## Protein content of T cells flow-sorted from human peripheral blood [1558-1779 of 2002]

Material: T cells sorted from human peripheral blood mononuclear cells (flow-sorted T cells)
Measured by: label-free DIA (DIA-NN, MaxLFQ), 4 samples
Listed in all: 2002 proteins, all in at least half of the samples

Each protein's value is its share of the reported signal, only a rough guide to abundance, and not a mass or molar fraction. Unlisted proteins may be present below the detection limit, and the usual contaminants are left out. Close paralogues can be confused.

| Rank | Symbol | Amount (ppm) | Seen in |
| --- | --- | --- | --- |
| 1558 | MOB1B/MOB1A | 32 | 4/4 |
| 1559 | ZC3H11A | 32 | 4/4 |
| 1560 | NUP133 | 32 | 4/4 |
| 1561 | UQCRB | 32 | 3/4 |
| 1562 | SUPT5H | 32 | 3/4 |
| 1563 | MAP2K4 | 32 | 3/4 |
| 1564 | DHRS1 | 32 | 4/4 |
| 1565 | USP9X | 32 | 4/4 |
| 1566 | APPL1 | 32 | 4/4 |
| 1567 | NAGA | 32 | 3/4 |
| 1568 | CELF2 | 31 | 3/4 |
| 1569 | HK3 | 31 | 2/4 |
| 1570 | NUP214 | 31 | 3/4 |
| 1571 | SCP2 | 31 | 4/4 |
| 1572 | AMPD2 | 31 | 4/4 |
| 1573 | NMI | 31 | 3/4 |
| 1574 | CD2BP2 | 31 | 4/4 |
| 1575 | CTSV | 31 | 3/4 |
| 1576 | ADNP | 30 | 4/4 |
| 1577 | GYG1 | 30 | 3/4 |
| 1578 | ADAM10 | 30 | 3/4 |
| 1579 | THOC6 | 30 | 4/4 |
| 1580 | LRP1 | 30 | 2/4 |
| 1581 | SNTB1 | 30 | 2/4 |
| 1582 | RSU1 | 30 | 3/4 |
| 1583 | MAPK13 | 30 | 3/4 |
| 1584 | AK3 | 30 | 3/4 |
| 1585 | ARAF | 30 | 3/4 |
| 1586 | FCER1G | 30 | 2/4 |
| 1587 | SKIC8 | 30 | 2/4 |
| 1588 | LYPLAL1 | 30 | 3/4 |
| 1589 | SGTA | 30 | 3/4 |
| 1590 | VPS4B | 30 | 4/4 |
| 1591 | CD2AP | 30 | 4/4 |
| 1592 | SULT1A1 | 30 | 2/4 |
| 1593 | STAT6 | 29 | 4/4 |
| 1594 | LGALS3 | 29 | 3/4 |
| 1595 | NELFE | 29 | 4/4 |
| 1596 | HNRNPH2 | 29 | 3/4 |
| 1597 | SERPINA3 | 29 | 4/4 |
| 1598 | PRRC1 | 29 | 3/4 |
| 1599 | DRG1 | 29 | 4/4 |
| 1600 | GPD2 | 29 | 3/4 |
| 1601 | EMC2 | 29 | 4/4 |
| 1602 | VPS26B | 29 | 4/4 |
| 1603 | DIS3 | 29 | 4/4 |
| 1604 | TOLLIP | 29 | 3/4 |
| 1605 | WASHC2A/WASHC2C | 29 | 4/4 |
| 1606 | QARS1 | 29 | 4/4 |
| 1607 | IPO5 | 28 | 3/4 |
| 1608 | PPM1B | 28 | 3/4 |
| 1609 | ITGB1 | 28 | 4/4 |
| 1610 | NUCB1 | 28 | 3/4 |
| 1611 | WTAP | 28 | 3/4 |
| 1612 | MFAP1 | 28 | 3/4 |
| 1613 | XPO1 | 28 | 3/4 |
| 1614 | MAVS | 28 | 4/4 |
| 1615 | CHTOP | 27 | 4/4 |
| 1616 | SRSF4 | 27 | 4/4 |
| 1617 | WBP2 | 27 | 4/4 |
| 1618 | RUFY1 | 27 | 2/4 |
| 1619 | NUP54 | 27 | 4/4 |
| 1620 | BAG6 | 27 | 3/4 |
| 1621 | ACAD9 | 27 | 3/4 |
| 1622 | ELMO2 | 27 | 4/4 |
| 1623 | DDX21 | 27 | 4/4 |
| 1624 | PRKCB | 26 | 3/4 |
| 1625 | G3BP2 | 26 | 4/4 |
| 1626 | CDK5RAP3 | 26 | 3/4 |
| 1627 | FAM120A | 26 | 4/4 |
| 1628 | AMY2A | 26 | 3/4 |
| 1629 | PECAM1 | 26 | 3/4 |
| 1630 | VCPIP1 | 26 | 4/4 |
| 1631 | SYNE1 | 26 | 4/4 |
| 1632 | ATAD3A | 26 | 4/4 |
| 1633 | PLAA | 26 | 4/4 |
| 1634 | TERF2 | 26 | 4/4 |
| 1635 | ASH2L | 26 | 3/4 |
| 1636 | ABHD10 | 25 | 2/4 |
| 1637 | SNAP23 | 25 | 2/4 |
| 1638 | ADK | 25 | 3/4 |
| 1639 | HPCAL1 | 25 | 2/4 |
| 1640 | RPL9 | 25 | 3/4 |
| 1641 | GIMAP8 | 25 | 3/4 |
| 1642 | PRKCD | 25 | 2/4 |
| 1643 | HMOX2 | 25 | 2/4 |
| 1644 | BZW2 | 25 | 3/4 |
| 1645 | FN3KRP | 25 | 2/4 |
| 1646 | OGA | 25 | 4/4 |
| 1647 | CCDC124 | 25 | 3/4 |
| 1648 | SART1 | 25 | 3/4 |
| 1649 | ACSS1 | 25 | 3/4 |
| 1650 | PABPC4 | 25 | 3/4 |
| 1651 | HLA-DRB1 | 25 | 2/4 |
| 1652 | EXOSC9 | 25 | 4/4 |
| 1653 | PRAM1 | 25 | 2/4 |
| 1654 | ARHGAP15 | 24 | 4/4 |
| 1655 | NEU2 | 24 | 3/4 |
| 1656 | DDT | 24 | 3/4 |
| 1657 | QKI | 24 | 3/4 |
| 1658 | SYNE3 | 24 | 4/4 |
| 1659 | PTBP3 | 24 | 3/4 |
| 1660 | ACSF3 | 24 | 2/4 |
| 1661 | ALDH3A2 | 24 | 3/4 |
| 1662 | UFD1 | 24 | 3/4 |
| 1663 | AGTRAP | 24 | 3/4 |
| 1664 | PDK3 | 24 | 3/4 |
| 1665 | TNFAIP8L2 | 24 | 4/4 |
| 1666 | CHLSN | 24 | 4/4 |
| 1667 | PNKP | 24 | 4/4 |
| 1668 | UBAP2L | 23 | 3/4 |
| 1669 | DMKN | 23 | 2/4 |
| 1670 | SYNE2 | 23 | 3/4 |
| 1671 | ISY1 | 23 | 4/4 |
| 1672 | MICAL1 | 23 | 3/4 |
| 1673 | MEMO1 | 23 | 3/4 |
| 1674 | AHCYL1/AHCYL2 | 23 | 3/4 |
| 1675 | AQR | 23 | 4/4 |
| 1676 | SRSF10 | 23 | 3/4 |
| 1677 | POR | 23 | 3/4 |
| 1678 | NAMPT | 23 | 3/4 |
| 1679 | NAAA | 23 | 3/4 |
| 1680 | RBM10 | 22 | 4/4 |
| 1681 | ELF1 | 22 | 3/4 |
| 1682 | MYH6 | 22 | 2/4 |
| 1683 | USP47 | 22 | 4/4 |
| 1684 | LRRC59 | 22 | 2/4 |
| 1685 | CD74 | 22 | 3/4 |
| 1686 | ATG3 | 22 | 2/4 |
| 1687 | GABPA | 22 | 3/4 |
| 1688 | SCAMP2 | 22 | 3/4 |
| 1689 | MARK2 | 22 | 3/4 |
| 1690 | RAB8A | 21 | 3/4 |
| 1691 | RO60 | 21 | 2/4 |
| 1692 | HDLBP | 21 | 3/4 |
| 1693 | CHMP7 | 21 | 4/4 |
| 1694 | CPVL | 21 | 2/4 |
| 1695 | EXOSC6 | 21 | 3/4 |
| 1696 | CHMP2A | 21 | 3/4 |
| 1697 | HMGCL | 21 | 4/4 |
| 1698 | RPL32 | 21 | 2/4 |
| 1699 | SNRPC | 21 | 2/4 |
| 1700 | GMIP | 21 | 4/4 |
| 1701 | ZC3H14 | 21 | 2/4 |
| 1702 | STX4 | 21 | 4/4 |
| 1703 | BCKDHA | 21 | 2/4 |
| 1704 | SNX17 | 21 | 3/4 |
| 1705 | SACM1L | 21 | 2/4 |
| 1706 | ELOB | 20 | 3/4 |
| 1707 | GFPT1 | 20 | 4/4 |
| 1708 | ALDH18A1 | 20 | 3/4 |
| 1709 | TXNRD2 | 20 | 4/4 |
| 1710 | PPIL2 | 20 | 4/4 |
| 1711 | USP10 | 20 | 3/4 |
| 1712 | HSD17B12 | 20 | 4/4 |
| 1713 | DDX23 | 20 | 3/4 |
| 1714 | S100A16 | 20 | 2/4 |
| 1715 | DDX46 | 20 | 3/4 |
| 1716 | TBC1D15 | 20 | 3/4 |
| 1717 | ATL3 | 20 | 3/4 |
| 1718 | FAH | 20 | 3/4 |
| 1719 | GET3 | 20 | 4/4 |
| 1720 | VRK1 | 19 | 2/4 |
| 1721 | RAD21 | 19 | 3/4 |
| 1722 | PTPN1 | 19 | 3/4 |
| 1723 | HSD17B11 | 19 | 3/4 |
| 1724 | TMEM205 | 19 | 3/4 |
| 1725 | HECTD1 | 19 | 2/4 |
| 1726 | AZU1 | 19 | 2/4 |
| 1727 | TMED2 | 19 | 2/4 |
| 1728 | PRPF4 | 19 | 2/4 |
| 1729 | NAA50 | 19 | 2/4 |
| 1730 | AP3B1 | 19 | 2/4 |
| 1731 | ATXN10 | 19 | 4/4 |
| 1732 | PFDN2 | 19 | 4/4 |
| 1733 | RIN3 | 19 | 3/4 |
| 1734 | NCSTN | 19 | 3/4 |
| 1735 | MYG1 | 19 | 3/4 |
| 1736 | SYMPK | 19 | 4/4 |
| 1737 | CHD4 | 19 | 4/4 |
| 1738 | AGK | 18 | 3/4 |
| 1739 | ADARB1 | 18 | 2/4 |
| 1740 | STXBP3 | 18 | 4/4 |
| 1741 | NFYC | 18 | 2/4 |
| 1742 | PRCP | 18 | 3/4 |
| 1743 | PITPNB | 18 | 2/4 |
| 1744 | CD36 | 18 | 2/4 |
| 1745 | APOL2 | 18 | 3/4 |
| 1746 | NANS | 18 | 2/4 |
| 1747 | EIF4G2 | 18 | 3/4 |
| 1748 | MLF2 | 18 | 2/4 |
| 1749 | EXOSC2 | 18 | 3/4 |
| 1750 | NDUFB5 | 18 | 2/4 |
| 1751 | SNX18 | 18 | 2/4 |
| 1752 | ARPC5L | 18 | 2/4 |
| 1753 | ABI1 | 17 | 2/4 |
| 1754 | ARHGAP17 | 17 | 3/4 |
| 1755 | SLC3A2 | 17 | 4/4 |
| 1756 | RBM15 | 17 | 4/4 |
| 1757 | RAP1GDS1 | 17 | 3/4 |
| 1758 | COMT | 17 | 3/4 |
| 1759 | F11R | 17 | 2/4 |
| 1760 | IPO7 | 17 | 2/4 |
| 1761 | SCFD1 | 17 | 4/4 |
| 1762 | PRKCA | 17 | 2/4 |
| 1763 | RPS24 | 17 | 2/4 |
| 1764 | IK | 17 | 4/4 |
| 1765 | TOMM40 | 17 | 3/4 |
| 1766 | NUDT3 | 17 | 3/4 |
| 1767 | MOB3A | 17 | 2/4 |
| 1768 | BST1 | 17 | 2/4 |
| 1769 | PMPCB | 17 | 3/4 |
| 1770 | AP1S2 | 17 | 3/4 |
| 1771 | HGS | 16 | 3/4 |
| 1772 | ARID1A | 16 | 4/4 |
| 1773 | GLB1 | 16 | 3/4 |
| 1774 | LRCH4 | 16 | 4/4 |
| 1775 | RPL18A | 16 | 2/4 |
| 1776 | RASA3 | 16 | 2/4 |
| 1777 | PGAM5 | 16 | 2/4 |
| 1778 | NUBP1 | 16 | 2/4 |
| 1779 | LUC7L3 | 16 | 4/4 |